TLC domain containing 3B (Tlcd3b) in Rattus norvegicus [A0ABK0M6Q7]

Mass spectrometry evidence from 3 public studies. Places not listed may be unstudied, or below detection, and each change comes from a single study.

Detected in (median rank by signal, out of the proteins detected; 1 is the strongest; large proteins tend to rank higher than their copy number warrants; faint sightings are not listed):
INS-1E cells — no. 2600 of 10000 (1 study)
spinal cord — no. 3700 of 6700 (2 studies, 3600 to 3800)

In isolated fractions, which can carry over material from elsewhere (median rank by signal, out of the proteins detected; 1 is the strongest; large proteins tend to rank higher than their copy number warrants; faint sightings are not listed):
INS-1E cells, membranes — no. 890 of 9300 (1 study)

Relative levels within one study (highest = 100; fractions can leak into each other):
fractions of INS-1E cells: membranes 100, whole 26, nucleus 15

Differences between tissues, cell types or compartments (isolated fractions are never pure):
Rattus norvegicus INS-1E cells; membrane fraction vs total lysate: 3.2× higher (n=3)